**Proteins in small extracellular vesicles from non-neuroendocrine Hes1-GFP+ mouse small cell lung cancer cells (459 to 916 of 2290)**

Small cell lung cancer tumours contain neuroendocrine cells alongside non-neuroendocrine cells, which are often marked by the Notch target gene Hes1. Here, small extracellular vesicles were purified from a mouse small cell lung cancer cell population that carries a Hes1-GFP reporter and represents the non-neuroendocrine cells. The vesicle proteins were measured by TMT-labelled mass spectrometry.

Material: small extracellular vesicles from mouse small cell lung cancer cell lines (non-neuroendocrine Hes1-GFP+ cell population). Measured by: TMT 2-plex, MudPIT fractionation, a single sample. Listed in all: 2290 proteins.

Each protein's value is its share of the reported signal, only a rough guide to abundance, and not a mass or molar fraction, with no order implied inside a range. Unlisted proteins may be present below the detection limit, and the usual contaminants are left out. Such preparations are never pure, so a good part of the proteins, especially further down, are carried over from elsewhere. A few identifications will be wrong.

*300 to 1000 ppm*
- Alpha-centractin (Actr1a) [P61164]
- Angiopoietin-1 (Angpt1) [O08538]
- AP-1 complex subunit mu-1 (Ap1m1) [P35585]
- AP-2 complex subunit sigma (Ap2s1) [P62743]
- Basigin (Bsg) [P18572]
- Calreticulin (Calr) [P14211]
- Clathrin light chain A (Clta) [O08585]
- Citrate synthase, mitochondrial (Cs) [Q9CZU6]
- Cold shock domain-containing protein E1 (Csde1) [Q91W50]
- Cullin-3 (Cul3) [Q9JLV5]
- Aromatic-L-amino-acid decarboxylase (Ddc) [O88533]
- DnaJ homolog subfamily B member 11 (Dnajb11) [Q99KV1]
- Cytoplasmic dynein 1 intermediate chain 2 (Dync1i2) [O88487]
- Eukaryotic translation initiation factor 5A-1 (Eif5a) [P63242]
- Fibulin-1 (Fbln1) [Q08879]
- Vigilin (Hdlbp) [Q8VDJ3]
- Heterogeneous nuclear ribonucleoprotein A1 (Hnrnpa1) [P49312]
- Heat shock protein 105 kDa (Hsph1) [Q61699]
- Importin-7 (Ipo7) [Q9EPL8]
- Kinesin-like protein KIF11 (Kif11) [Q6P9P6]
- Alpha-mannosidase 2 (Man2a1) [P27046]
- Myristoylated alanine-rich C-kinase substrate (Marcks) [P26645]
- S-adenosylmethionine synthase isoform type-2 (Mat2a) [Q3THS6]
- Matrin-3 (Matr3) [Q8K310]
- Membrane-bound transcription factor site-1 protease (Mbtps1) [Q9WTZ2]
- Condensin complex subunit 1 (Ncapd2) [Q8K2Z4]
- Nck-associated protein 1 (Nckap1) [P28660]
- E3 ubiquitin-protein ligase NEDD4-like (Nedd4l) [Q8CFI0]
- Protein Niban 2 (Niban2) [Q8R1F1]
- RNA cytosine C(5)-methyltransferase NSUN2 (Nsun2) [Q1HFZ0]
- Nuclear pore complex protein Nup93 (Nup93) [Q8BJ71]
- UDP-N-acetylglucosamine--peptide N-acetylglucosaminyltransferase 110 kDa subunit (Ogt) [Q8CGY8]
- Obg-like ATPase 1 (Ola1) [Q9CZ30]
- Oxysterol-binding protein 1 (Osbp) [Q3B7Z2]
- Neuroendocrine convertase 2 (Pcsk2) [P21661]
- Purine nucleoside phosphorylase (Pnp) [P23492]
- 26S proteasome regulatory subunit 4 (Psmc1) [P62192]
- Ras-related protein Rab-11B (Rab11b) [P46638]
- RNA-binding protein Raly (Raly) [Q64012]
- Ras-related protein Rap-1b (Rap1b) [Q99JI6]
- Replication protein A 70 kDa DNA-binding subunit (Rpa1) [Q8VEE4]
- Large ribosomal subunit protein uL24 (Rpl26) [P61255]
- Large ribosomal subunit protein eL27 (Rpl27) [P61358]
- Large ribosomal subunit protein uL4 (Rpl4) [Q9D8E6]
- Large ribosomal subunit protein uL30 (Rpl7) [P14148]
- Small ribosomal subunit protein eS7 (Rps7) [P62082]
- Serpin B6 (Serpinb6) [Q60854]
- Glia-derived nexin (Serpine2) [Q07235]
- Serrate RNA effector molecule homolog (Srrt) [Q99MR6]
- Serine-threonine kinase receptor-associated protein (Strap) [Q9Z1Z2]
- Transforming growth factor beta-1 proprotein (Tgfb1) [P04202]
- Triosephosphate isomerase (Tpi1) [P17751]
- tRNA dimethylallyltransferase (Trit1) [Q80UN9]
- Protein tweety homolog 2 (Ttyh2) [Q3TH73]
- Protein tweety homolog 3 (Ttyh3) [Q6P5F7]
- Versican core protein (Vcan) [Q62059]
- Tryptophan--tRNA ligase, cytoplasmic (Wars1) [P32921]
- 14-3-3 protein beta/alpha (Ywhab) [Q9CQV8]

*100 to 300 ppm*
- Acetyl-CoA acetyltransferase, cytosolic (Acat2) [Q8CAY6]
- Cytoplasmic aconitate hydratase (Aco1) [P28271]
- Actin-like protein 6A (Actl6a) [Q9Z2N8]
- Actin-related protein 2 (Actr2) [P61161]
- Disintegrin and metalloproteinase domain-containing protein 10 (Adam10) [O35598]
- Alcohol dehydrogenase class-3 (Adh5) [P28474]
- Adenosine kinase (Adk) [P55264]
- Adenylosuccinate lyase (Adsl) [P54822]
- Aflatoxin B1 aldehyde reductase member 2 (Akr7a2) [Q8CG76]
- Aldehyde dehydrogenase family 16 member A1 (Aldh16a1) [Q571I9]
- Delta-1-pyrroline-5-carboxylate synthase (Aldh18a1) [Q9Z110]
- Aldehyde dehydrogenase, cytosolic 1 (Aldh1a7) [O35945]
- Anaphase-promoting complex subunit 1 (Anapc1) [P53995]
- Angiopoietin-related protein 4 (Angptl4) [Q9Z1P8]
- Rabankyrin-5 (Ankfy1) [Q810B6]
- Acidic leucine-rich nuclear phosphoprotein 32 family member B (Anp32b) [Q9EST5]
- Annexin A7 (Anxa7) [Q07076]
- AP-1 complex subunit beta-1 (Ap1b1) [O35643]
- DNA repair nuclease/redox regulator APEX1 (Apex1) [P28352]
- Coatomer subunit delta (Arcn1) [Q5XJY5]
- Arginine and glutamate-rich protein 1 (Arglu1) [Q3UL36]
- Rho GDP-dissociation inhibitor 1 (Arhgdia) [Q99PT1]
- Rho guanine nucleotide exchange factor 7 (Arhgef7) [Q9ES28]
- AT-rich interactive domain-containing protein 1A (Arid1a) [A2BH40]
- Actin-related protein 2/3 complex subunit 3 (Arpc3) [Q9JM76]
- Arrestin domain-containing protein 1 (Arrdc1) [Q99KN1]
- Acid ceramidase (Asah1) [Q9WV54]
- V-type proton ATPase subunit B, brain isoform (Atp6v1b2) [P62814]
- V-type proton ATPase subunit E 1 (Atp6v1e1) [P50518]
- V-type proton ATPase subunit H (Atp6v1h) [Q8BVE3]
- Transcriptional regulator ATRX (Atrx) [Q61687]
- Ataxin-10 (Atxn10) [P28658]
- Ataxin-2-like protein (Atxn2l) [Q7TQH0]
- BAG family molecular chaperone regulator 2 (Bag2) [Q91YN9]
- Bleomycin hydrolase (Blmh) [Q8R016]
- Protein BRICK1 (Brk1) [Q91VR8]
- BRO1 domain-containing protein BROX (Brox) [Q8K2Q7]
- BTB/POZ domain-containing protein 17 (Btbd17) [Q9DB72]
- Transcription factor BTF3 homolog 4 (Btf3l4) [Q9CQH7]
- Mitotic checkpoint protein BUB3 (Bub3) [Q9WVA3]
- eIF5-mimic protein 1 (Bzw2) [Q91VK1]
- Voltage-dependent calcium channel subunit alpha-2/delta-1 (Cacna2d1) [O08532]
- Calcyclin-binding protein (Cacybp) [Q9CXW3]
- Calumenin (Calu) [O35887]
- Calcium/calmodulin-dependent protein kinase type II subunit gamma (Camk2g) [Q923T9]
- Calpain-2 catalytic subunit (Capn2) [O08529]
- Calpain-5 (Capn5) [O08688]
- Calpain small subunit 1 (Capns1) [O88456]
- Caprin-1 (Caprin1) [Q60865]
- F-actin-capping protein subunit alpha-1 (Capza1) [P47753]
- F-actin-capping protein subunit alpha-2 (Capza2) [P47754]
- Histone-arginine methyltransferase CARM1 (Carm1) [Q9WVG6]
- F-actin-uncapping protein LRRC16A (Carmil1) [Q6EDY6]
- Carbonyl reductase [NADPH] 1 (Cbr1) [P48758]
- Chromobox protein homolog 3 (Cbx3) [P23198]
- Cell cycle and apoptosis regulator protein 2 (Ccar2) [Q8VDP4]
- Collagen and calcium-binding EGF domain-containing protein 1 (Ccbe1) [Q3MI99]
- CCN family member 3 (Ccn3) [Q64299]
- CD109 antigen (Cd109) [Q8R422]
- CD151 antigen (Cd151) [O35566]
- CD81 antigen (Cd81) [P35762]
- Cell division cycle protein 16 homolog (Cdc16) [Q8R349]
- Cell division cycle protein 23 homolog (Cdc23) [Q8BGZ4]
- Hsp90 co-chaperone Cdc37 (Cdc37) [Q61081]
- Cell division control protein 42 homolog (Cdc42) [P60766]
- Cyclin-dependent kinase 11B (Cdk11b) [P24788]
- Chromogranin-A (Chga) [P26339]
- Protein CIP2A (Cip2a) [Q8BWY9]
- Cytoskeleton-associated protein 5 (Ckap5) [A2AGT5]
- Chloride intracellular channel protein 1 (Clic1) [Q9Z1Q5]
- Collagen alpha-1(IV) chain (Col4a1) [P02463]
- Coatomer subunit gamma-2 (Copg2) [Q9QXK3]
- COP9 signalosome complex subunit 2 (Cops2) [P61202]
- Carboxypeptidase D (Cpd) [O89001]
- Copine-1 (Cpne1) [Q8C166]
- Carboxypeptidase Q (Cpq) [Q9WVJ3]
- Cleavage and polyadenylation specificity factor subunit 1 (Cpsf1) [Q9EPU4]
- Cleavage stimulation factor subunit 3 (Cstf3) [Q99LI7]
- C-terminal-binding protein 2 (Ctbp2) [P56546]
- Cystathionine gamma-lyase (Cth) [Q8VCN5]
- Catenin beta-1 (Ctnnb1) [Q02248]
- Catenin delta-1 (Ctnnd1) [P30999]
- Cullin-4A (Cul4a) [Q3TCH7]
- Cullin-5 (Cul5) [Q9D5V5]
- Fractalkine (Cx3cl1) [O35188]
- Dynactin subunit 3 (Dctn3) [Q9Z0Y1]
- Probable ATP-dependent RNA helicase DDX17 (Ddx17) [Q501J6]
- Nucleolar RNA helicase 2 (Ddx21) [Q9JIK5]
- Spliceosome RNA helicase Ddx39b (Ddx39b) [Q9Z1N5]
- ATP-dependent RNA helicase DDX3X (Ddx3x) [Q62167]
- Probable ATP-dependent RNA helicase DDX46 (Ddx46) [Q569Z5]
- Protein DEK (Dek) [Q7TNV0]
- H/ACA ribonucleoprotein complex subunit DKC1 (Dkc1) [Q9ESX5]
- DnaJ homolog subfamily A member 1 (Dnaja1) [P63037]
- DnaJ homolog subfamily A member 2 (Dnaja2) [Q9QYJ0]
- Dynamin-2 (Dnm2) [P39054]
- Dedicator of cytokinesis protein 7 (Dock7) [Q8R1A4]
- Dihydropyrimidinase-related protein 3 (Dpysl3) [Q62188]
- Dihydropyrimidinase-related protein 4 (Dpysl4) [O35098]
- Dihydropyrimidinase-related protein 5 (Dpysl5) [Q9EQF6]
- Desmoplakin (Dsp) [E9Q557]
- Destrin (Dstn) [Q9R0P5]
- Cytoplasmic dynein 1 light intermediate chain 1 (Dync1li1) [Q8R1Q8]
- Endothelin-converting enzyme 1 (Ece1) [Q4PZA2]
- Proteasome adapter and scaffold protein ECM29 (Ecpas) [Q6PDI5]
- Enhancer of mRNA-decapping protein 4 (Edc4) [Q3UJB9]
- EH domain-containing protein 2 (Ehd2) [Q8BH64]
- EH domain-containing protein 4 (Ehd4) [Q9EQP2]
- Translation initiation factor eIF2B subunit alpha (Eif2b1) [Q99LC8]
- Translation initiation factor eIF2B subunit beta (Eif2b2) [Q99LD9]
- Eukaryotic translation initiation factor 2 subunit 2 (Eif2s2) [Q99L45]
- Eukaryotic translation initiation factor 3 subunit G (Eif3g) [Q9Z1D1]
- Eukaryotic translation initiation factor 3 subunit M (Eif3m) [Q99JX4]
- Eukaryotic translation initiation factor 4B (Eif4b) [Q8BGD9]
- Eukaryotic translation initiation factor 5B (Eif5b) [Q05D44]
- Elongin-B (Elob) [P62869]
- Elongator complex protein 1 (Elp1) [Q7TT37]
- Echinoderm microtubule-associated protein-like 4 (Eml4) [Q3UMY5]
- Band 4.1-like protein 2 (Epb41l2) [O70318]
- Epithelial cell adhesion molecule (Epcam) [Q99JW5]
- Ephrin type-B receptor 2 (Ephb2) [P54763]
- EPM2A-interacting protein 1 (Epm2aip1) [Q8VEH5]
- S-formylglutathione hydrolase (Esd) [Q9R0P3]
- Eukaryotic peptide chain release factor subunit 1 (Etf1) [Q8BWY3]
- Phenylalanine--tRNA ligase alpha subunit (Farsa) [Q8C0C7]
- Phenylalanine--tRNA ligase beta subunit (Farsb) [Q9WUA2]
- Flap endonuclease 1 (Fen1) [P39749]
- Fermitin family homolog 2 (Fermt2) [Q8CIB5]
- Protein flightless-1 homolog (Flii) [Q9JJ28]
- Extracellular matrix organizing protein FRAS1 (Fras1) [Q80T14]
- Follistatin-related protein 3 (Fstl3) [Q9EQC7]
- Ferritin heavy chain (Fth1) [P09528]
- Ferritin light chain 1 (Ftl1) [P29391]
- RNA-binding protein FUS (Fus) [P56959]
- Polypeptide N-acetylgalactosaminyltransferase 2 (Galnt2) [Q6PB93]
- GTPase-activating protein and VPS9 domain-containing protein 1 (Gapvd1) [Q6PAR5]
- Trifunctional purine biosynthetic protein adenosine-3 (Gart) [Q64737]
- Glutamate--cysteine ligase regulatory subunit (Gclm) [O09172]
- Rab GDP dissociation inhibitor alpha (Gdi1) [P50396]
- Gem-associated protein 5 (Gemin5) [Q8BX17]
- Glutamine--fructose-6-phosphate aminotransferase [isomerizing] 1 (Gfpt1) [P47856]
- Gamma-glutamyl hydrolase (Ggh) [Q9Z0L8]
- ARF GTPase-activating protein GIT1 (Git1) [Q68FF6]
- Golgi apparatus protein 1 (Glg1) [Q61543]
- Guanine nucleotide-binding protein G(s) subunit alpha isoforms XLas (Gnas) [Q6R0H7]
- Golgi membrane protein 1 (Golm1) [Q91XA2]
- Gephyrin (Gphn) [Q8BUV3]
- Phosphatidylinositol-glycan-specific phospholipase D (Gpld1) [O70362]
- COP9 signalosome complex subunit 1 (Gps1) [Q99LD4]
- Glutathione reductase, mitochondrial (Gsr) [P47791]
- Glutathione S-transferase omega-1 (Gsto1) [O09131]
- Histone H1.0 (H1-0) [P10922]
- Histone H1.1 (H1-1) [P43275]
- Histone deacetylase 1 (Hdac1) [O09106]
- Histone deacetylase 2 (Hdac2) [P70288]
- Hepatoma-derived growth factor (Hdgf) [P51859]
- Huntingtin-interacting protein 1-related protein (Hip1r) [Q9JKY5]
- Hexokinase-1 (Hk1) [P17710]
- Heterogeneous nuclear ribonucleoprotein A3 (Hnrnpa3) [Q8BG05]
- Heterogeneous nuclear ribonucleoprotein D0 (Hnrnpd) [Q60668]
- Heterogeneous nuclear ribonucleoprotein F (Hnrnpf) [Q9Z2X1]
- Heterogeneous nuclear ribonucleoprotein H (Hnrnph1) [O35737]
- Heterogeneous nuclear ribonucleoprotein L (Hnrnpl) [Q8R081]
- Heterogeneous nuclear ribonucleoprotein M (Hnrnpm) [Q9D0E1]
- Heterogeneous nuclear ribonucleoprotein U (Hnrnpu) [Q8VEK3]
- Heterogeneous nuclear ribonucleoprotein U-like protein 2 (Hnrnpul2) [Q00PI9]
- Heterochromatin protein 1-binding protein 3 (Hp1bp3) [Q3TEA8]
- Heat shock 70 kDa protein 4L (Hspa4l) [P48722]
- Stress-70 protein, mitochondrial (Hspa9) [P38647]
- Isocitrate dehydrogenase [NADP], mitochondrial (Idh2) [P54071]
- Cation-independent mannose-6-phosphate receptor (Igf2r) [Q07113]
- Insulin-like growth factor-binding protein 5 (Igfbp5) [Q07079]
- Immunoglobulin superfamily member 3 (Igsf3) [Q6ZQA6]
- Phosphatidylinositol 3,4,5-trisphosphate 5-phosphatase 2 (Inppl1) [Q6P549]
- Integrator complex subunit 1 (Ints1) [Q6P4S8]
- Importin-9 (Ipo9) [Q91YE6]
- Integrin alpha-5 (Itga5) [P11688]
- Integrin alpha-6 (Itga6) [Q61739]
- Junction plakoglobin (Jup) [Q02257]
- KH domain-containing, RNA-binding, signal transduction-associated protein 1 (Khdrbs1) [Q60749]
- Far upstream element-binding protein 2 (Khsrp) [Q3U0V1]
- Kinetochore-associated protein 1 (Kntc1) [Q8C3Y4]
- Importin subunit alpha-4 (Kpna3) [O35344]
- Laminin subunit beta-2 (Lamb2) [Q61292]
- La-related protein 1 (Larp1) [Q6ZQ58]
- L-lactate dehydrogenase B chain (Ldhb) [P16125]
- Low-density lipoprotein receptor (Ldlr) [P35951]
- Galectin-1 (Lgals1) [P16045]
- Galectin-3-binding protein (Lgals3bp) [Q07797]
- Leucine-rich repeat LGI family member 3 (Lgi3) [Q8K406]
- Legumain (Lgmn) [O89017]
- Lamin-B1 (Lmnb1) [P14733]
- Lipoprotein lipase (Lpl) [P11152]
- Low-density lipoprotein receptor-related protein 6 (Lrp6) [O88572]
- Leucine-rich repeat-containing protein 47 (Lrrc47) [Q505F5]
- Leucine-rich repeat flightless-interacting protein 1 (Lrrfip1) [Q3UZ39]
- Leukotriene A-4 hydrolase (Lta4h) [P24527]
- Luc7-like protein 3 (Luc7l3) [Q5SUF2]
- Microtubule-actin cross-linking factor 1, isoforms 1/2/3/4 (Macf1) [Q9QXZ0]
- Core histone macro-H2A.1 (Macroh2a1) [Q9QZQ8]
- Core histone macro-H2A.2 (Macroh2a2) [Q8CCK0]
- Mannosyl-oligosaccharide 1,2-alpha-mannosidase IA (Man1a1) [P45700]
- Beta-mannosidase (Manba) [Q8K2I4]
- Mitogen-activated protein kinase kinase kinase kinase 4 (Map4k4) [P97820]
- Mitogen-activated protein kinase 1 (Mapk1) [P63085]
- MARCKS-related protein (Marcksl1) [P28667]
- Mannan-binding lectin serine protease 1 (Masp1) [P98064]
- Malate dehydrogenase, cytoplasmic (Mdh1) [P14152]
- DNA mismatch repair protein Msh2 (Msh2) [P43247]
- DNA mismatch repair protein Msh6 (Msh6) [P54276]
- Mesothelin (Msln) [Q61468]
- Metastasis-associated protein MTA1 (Mta1) [Q8K4B0]
- S-methyl-5'-thioadenosine phosphorylase (Mtap) [Q9CQ65]
- Multivesicular body subunit 12B (Mvb12b) [Q6KAU4]
- Diphosphomevalonate decarboxylase (Mvd) [Q99JF5]
- Major vault protein (Mvp) [Q9EQK5]
- Myb-binding protein 1A (Mybbp1a) [Q7TPV4]
- Myelin expression factor 2 (Myef2) [Q8C854]
- Myosin-14 (Myh14) [Q6URW6]
- Myosin regulatory light chain 12B (Myl12b) [Q3THE2]
- Myosin light polypeptide 6 (Myl6) [Q60605]
- Unconventional myosin-XVIIIa (Myo18a) [Q9JMH9]
- N-alpha-acetyltransferase 10 (Naa10) [Q9QY36]
- N-alpha-acetyltransferase 25, NatB auxiliary subunit (Naa25) [Q8BWZ3]
- Nascent polypeptide-associated complex subunit alpha, muscle-specific form (Naca) [P70670]
- NEDD8-activating enzyme E1 regulatory subunit (Nae1) [Q8VBW6]
- Nucleosome assembly protein 1-like 1 (Nap1l1) [P28656]
- Nuclear autoantigenic sperm protein (Nasp) [Q99MD9]
- Condensin complex subunit 2 (Ncaph) [Q8C156]
- Nuclear cap-binding protein subunit 1 (Ncbp1) [Q3UYV9]
- Protein NDNF (Ndnf) [Q8C119]
- Protein kinase C-binding protein NELL2 (Nell2) [Q61220]
- NIF3-like protein 1 (Nif3l1) [Q9EQ80]
- Neurolysin, mitochondrial (Nln) [Q91YP2]
- Glycylpeptide N-tetradecanoyltransferase 2 (Nmt2) [O70311]
- Non-POU domain-containing octamer-binding protein (Nono) [Q99K48]
- Probable aminopeptidase NPEPL1 (Npepl1) [Q6NSR8]
- Vesicle-fusing ATPase (Nsf) [P46460]
- NSFL1 cofactor p47 (Nsfl1c) [Q9CZ44]
- Cytosolic purine 5'-nucleotidase (Nt5c2) [Q3V1L4]
- ADP-sugar pyrophosphatase (Nudt5) [Q9JKX6]
- Nuclear mitotic apparatus protein 1 (Numa1) [E9Q7G0]
- Protein O-GlcNAcase (Oga) [Q9EQQ9]
- Succinyl-CoA:3-ketoacid coenzyme A transferase 1, mitochondrial (Oxct1) [Q9D0K2]
- Protein kinase C and casein kinase substrate in neurons protein 2 (Pacsin2) [Q9WVE8]
- Pyruvate carboxylase, mitochondrial (Pc) [Q05920]
- Ethanolamine-phosphate cytidylyltransferase (Pcyt2) [Q922E4]
- Programmed cell death protein 6 (Pdcd6) [P12815]
- Phosphoribosylformylglycinamidine synthase (Pfas) [Q5SUR0]
- Prefoldin subunit 6 (Pfdn6) [Q03958]
- PHD finger-like domain-containing protein 5A (Phf5a) [P83870]
- Presequence protease, mitochondrial (Pitrm1) [Q8K411]
- Multifunctional procollagen lysine hydroxylase and glycosyltransferase LH3 (Plod3) [Q9R0E1]
- Plastin-3 (Pls3) [Q99K51]
- DNA polymerase alpha catalytic subunit (Pola1) [P33609]
- DNA-directed RNA polymerase II subunit RPB3 (Polr2c) [P97760]
- Inorganic pyrophosphatase (Ppa1) [Q9D819]
- Peptidyl-prolyl cis-trans isomerase D (Ppid) [Q9CR16]
- Serine/threonine-protein phosphatase 2A catalytic subunit alpha isoform (Ppp2ca) [P63330]
- Serine/threonine-protein phosphatase 2A catalytic subunit beta isoform (Ppp2cb) [P62715]
- Protein phosphatase 3 catalytic subunit alpha (Ppp3ca) [P63328]
- Lysosomal Pro-X carboxypeptidase (Prcp) [Q7TMR0]
- Peroxiredoxin-1 (Prdx1) [P35700]
- DNA primase small subunit (Prim1) [P20664]
- cAMP-dependent protein kinase type II-alpha regulatory subunit (Prkar2a) [P12367]
- Protein arginine N-methyltransferase 5 (Prmt5) [Q8CIG8]
- Prominin-2 (Prom2) [Q3UUY6]
- Serine/threonine-protein kinase PRP4 homolog (Prp4k) [Q61136]
- Pre-mRNA-processing factor 6 (Prpf6) [Q91YR7]
- Proteasome subunit beta type-2 (Psmb2) [Q9R1P3]
- 26S proteasome non-ATPase regulatory subunit 14 (Psmd14) [O35593]
- 26S proteasome non-ATPase regulatory subunit 5 (Psmd5) [Q8BJY1]
- 26S proteasome non-ATPase regulatory subunit 7 (Psmd7) [P26516]
- Proteasome activator complex subunit 3 (Psme3) [P61290]
- Inactive tyrosine-protein kinase 7 (Ptk7) [Q8BKG3]
- Tyrosine-protein phosphatase non-receptor type 23 (Ptpn23) [Q6PB44]
- Receptor-type tyrosine-protein phosphatase kappa (Ptprk) [P35822]
- Transcriptional regulator protein Pur-beta (Purb) [O35295]
- Glutamine--tRNA ligase (Qars1) [Q8BML9]
- Ras-related protein Rab-1A (Rab1a) [P62821]
- Ras-related protein Rab-8A (Rab8a) [P55258]
- Ras-related C3 botulinum toxin substrate 1 (Rac1) [P63001]
- Ran-binding protein 9 (Ranbp9) [P69566]
- Ran GTPase-activating protein 1 (Rangap1) [P46061]
- Ras-related protein Rap-2a (Rap2a) [Q80ZJ1]
- Pre-mRNA-splicing factor RBM22 (Rbm22) [Q8BHS3]
- GTP-binding protein Rheb (Rheb) [Q921J2]
- Transforming protein RhoA (Rhoa) [Q9QUI0]
- E3 ubiquitin-protein ligase BRE1B (Rnf40) [Q3U319]
- mRNA cap guanine-N(7) methyltransferase (Rnmt) [Q9D0L8]
- Aminopeptidase B (Rnpep) [Q8VCT3]
- RNA-binding protein Ro60 (RO60) [O08848]
- Rho-associated protein kinase 1 (Rock1) [P70335]
- Rho-associated protein kinase 2 (Rock2) [P70336]
- Large ribosomal subunit protein uL16 (Rpl10) [Q6ZWV3]
- Large ribosomal subunit protein uL1 (Rpl10a) [P53026]
- Large ribosomal subunit protein uL5 (Rpl11) [Q9CXW4]
- Large ribosomal subunit protein uL22 (Rpl17) [Q9CPR4]
- Large ribosomal subunit protein eL19 (Rpl19) [P84099]
- Large ribosomal subunit protein uL23 (Rpl23a) [P62751]
- Large ribosomal subunit protein eL30 (Rpl30) [P62889]
- Large ribosomal subunit protein eL34 (Rpl34) [Q9D1R9]
- Large ribosomal subunit protein eL33 (Rpl35a) [O55142]
- Large ribosomal subunit protein eL42 (Rpl36a) [P83882]
- Large ribosomal subunit protein uL6 (Rpl9) [P51410]
- Small ribosomal subunit protein eS12 (Rps12) [P63323]
- Small ribosomal subunit protein uS15 (Rps13) [P62301]
- Small ribosomal subunit protein uS11 (Rps14) [P62264]
- Small ribosomal subunit protein eS19 (Rps19) [Q9CZX8]
- Small ribosomal subunit protein uS5 (Rps2) [P25444]
- Small ribosomal subunit protein uS10 (Rps20) [P60867]
- Small ribosomal subunit protein eS21 (Rps21) [Q9CQR2]
- Small ribosomal subunit protein eS25 (Rps25) [P62852]
- Small ribosomal subunit protein eS28 (Rps28) [P62858]
- Ribosomal protein S6 kinase alpha-3 (Rps6ka3) [P18654]
- Ribosome-binding protein 1 (Rrbp1) [Q99PL5]
- Protein S100-A10 (S100a10) [P08207]
- Protein S100-A11 (S100a11) [P50543]
- Deoxynucleoside triphosphate triphosphohydrolase SAMHD1 (Samhd1) [Q60710]
- Retinoid-inducible serine carboxypeptidase (Scpep1) [Q920A5]
- Syndecan-1 (Sdc1) [P18828]
- 45 kDa calcium-binding protein (Sdf4) [Q61112]
- Protein transport protein Sec23B (Sec23b) [Q9D662]
- SEC23-interacting protein (Sec23ip) [Q6NZC7]
- Selenoprotein N (Selenon) [D3Z2R5]
- Septin-2 (Septin2) [P42208]
- Septin-8 (Septin8) [Q8CHH9]
- Septin-9 (Septin9) [Q80UG5]
- SERPINE1 mRNA-binding protein 1 (Serbp1) [Q9CY58]
- Serine incorporator 5 (Serinc5) [Q8BHJ6]
- Endophilin-A2 (Sh3gl1) [Q62419]
- Equilibrative nucleoside transporter 1 (Slc29a1) [Q9JIM1]
- Choline transporter-like protein 2 (Slc44a2) [Q8BY89]
- High affinity cationic amino acid transporter 1 (Slc7a1) [Q09143]
- SWI/SNF-related matrix-associated actin-dependent regulator of chromatin subfamily D member 1 (Smarcd1) [Q61466]
- SWI/SNF-related matrix-associated actin-dependent regulator of chromatin subfamily E member 1 (Smarce1) [O54941]
- SPARC-related modular calcium-binding protein 2 (Smoc2) [Q8CD91]
- WD40 repeat-containing protein SMU1 (Smu1) [Q3UKJ7]
- U1 small nuclear ribonucleoprotein A (Snrpa) [Q62189]
- U2 small nuclear ribonucleoprotein A' (Snrpa1) [P57784]
- U2 small nuclear ribonucleoprotein B'' (Snrpb2) [Q9CQI7]
- Small nuclear ribonucleoprotein Sm D1 (Snrpd1) [P62315]
- Small nuclear ribonucleoprotein Sm D3 (Snrpd3) [P62320]
- Small nuclear ribonucleoprotein-associated protein N (Snrpn) [P63163]
- Sorting nexin-6 (Snx6) [Q6P8X1]
- Superoxide dismutase [Cu-Zn] (Sod1) [P08228]
- Extracellular superoxide dismutase [Cu-Zn] (Sod3) [O09164]
- Sorbitol dehydrogenase (Sord) [Q64442]
- Spermidine synthase (Srm) [Q64674]
- Serine/arginine-rich splicing factor 2 (Srsf2) [Q62093]
- Serine/arginine-rich splicing factor 6 (Srsf6) [Q3TWW8]
- FACT complex subunit SSRP1 (Ssrp1) [Q08943]
- Hsc70-interacting protein (St13) [Q99L47]
- Cohesin subunit SA-2 (Stag2) [O35638]
- Syntaxin-binding protein 1 (Stxbp1) [O08599]
- Activated RNA polymerase II transcriptional coactivator p15 (Sub1) [P11031]
- Extracellular sulfatase Sulf-2 (Sulf2) [Q8CFG0]
- Transcription elongation factor SPT5 (Supt5h) [O55201]
- Transcription elongation factor SPT6 (Supt6h) [Q62383]
- TAR DNA-binding protein 43 (Tardbp) [Q921F2]
- Teneurin-4 (Tenm4) [Q3UHK6]
- Transforming growth factor beta-2 proprotein (Tgfb2) [P27090]
- Thrombospondin-4 (Thbs4) [Q9Z1T2]
- THO complex subunit 2 (Thoc2) [B1AZI6]
- Thrombospondin type-1 domain-containing protein 7A (Thsd7a) [Q69ZU6]
- Tolloid-like protein 1 (Tll1) [Q62381]
- Transportin-1 (Tnpo1) [Q8BFY9]
- DNA topoisomerase 2-alpha (Top2a) [Q01320]
- DNA topoisomerase 2-beta (Top2b) [Q64511]
- Tropomyosin alpha-3 chain (Tpm3) [P21107]
- Nucleoprotein TPR (Tpr) [F6ZDS4]
- CCA tRNA nucleotidyltransferase 1, mitochondrial (Trnt1) [Q8K1J6]
- Translin-associated protein X (Tsnax) [Q9QZE7]
- Tetraspanin-3 (Tspan3) [Q9QY33]
- Tetraspanin-6 (Tspan6) [O70401]
- Tubulin beta-3 chain (Tubb3) [Q9ERD7]
- Gamma-tubulin complex component 2 (Tubgcp2) [Q921G8]
- Gamma-tubulin complex component 3 (Tubgcp3) [P58854]
- Thioredoxin (Txn) [P10639]
- NEDD8-conjugating enzyme Ubc12 (Ube2m) [P61082]
- Ubiquitin-protein ligase E3A (Ube3a) [O08759]
- Ubiquitin conjugation factor E4 B (Ube4b) [Q9ES00]
- E3 ubiquitin-protein ligase UBR5 (Ubr5) [Q80TP3]
- UDP-glucose:glycoprotein glucosyltransferase 1 (Uggt1) [Q6P5E4]
- UTP--glucose-1-phosphate uridylyltransferase (Ugp2) [Q91ZJ5]
- General vesicular transport factor p115 (Uso1) [Q9Z1Z0]
- Ubiquitin carboxyl-terminal hydrolase 15 (Usp15) [Q8R5H1]
- Ubiquitin carboxyl-terminal hydrolase 24 (Usp24) [B1AY13]
- Protein VAC14 homolog (Vac14) [Q80WQ2]
- Vasodilator-stimulated phosphoprotein (Vasp) [P70460]
- Prefoldin subunit 3 (Vbp1) [P61759]
- Vacuolar protein sorting-associated protein 28 homolog (Vps28) [Q9D1C8]
- Vacuolar protein sorting-associated protein 37B (Vps37b) [Q8R0J7]
- Vacuolar protein sorting-associated protein 4B (Vps4b) [P46467]
- Exportin-4 (Xpo4) [Q9ESJ0]
- Exportin-5 (Xpo5) [Q924C1]
- Exportin-7 (Xpo7) [Q9EPK7]
- X-ray repair cross-complementing protein 6 (Xrcc6) [P23475]
- Tyrosine-protein kinase Yes (Yes1) [Q04736]
- Zinc finger ZZ-type and EF-hand domain-containing protein 1 (Zzef1) [Q5SSH7]